# Chlamydomonas reinhardtii ODA1 Outer dynein arm protein 1 [A8JF70]

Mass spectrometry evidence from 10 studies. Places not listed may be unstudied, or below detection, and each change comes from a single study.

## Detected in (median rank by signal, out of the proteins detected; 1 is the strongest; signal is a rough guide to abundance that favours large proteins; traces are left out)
- cultured cells — rank 2100 of 3500 (7 studies, 1700 to 2500)

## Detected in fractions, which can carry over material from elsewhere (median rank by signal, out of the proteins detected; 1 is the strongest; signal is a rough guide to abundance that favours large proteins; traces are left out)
- cultured cells, cilia — rank 61 of 820 (1 study)
- cilia — rank 91 of 1000 (2 studies, 68 to 110)

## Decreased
- Chlamydomonas reinhardtii CC-4349 cells grown photoautotrophically | very low CO2 (24 h) vs high CO2, in wild type | 1.7x (n=6)

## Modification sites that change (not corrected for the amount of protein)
- T512 phosphorylation (A8JF70): Chlamydomonas reinhardtii cells | PetD ΔN vs wild type | 2.1x lower (n=4)